# TRIP11 (Thyroid hormone receptor interactor 11) in Bos taurus [A0A3Q1MQ84]

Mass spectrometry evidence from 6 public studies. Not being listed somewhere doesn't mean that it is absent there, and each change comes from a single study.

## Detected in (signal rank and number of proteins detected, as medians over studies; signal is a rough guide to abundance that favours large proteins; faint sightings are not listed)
- 4-6 cell embryo | rank 650 of 1600 (1 study)
- testis | rank 1300 of 4400 (1 study)
- submandibular gland | rank 1500 of 3100 (1 study)
- anterior pituitary | rank 2100 of 3800 (1 study)
- arcuate nucleus | rank 2400 of 4300 (1 study)
- kidney | rank 3100 of 5200 (1 study)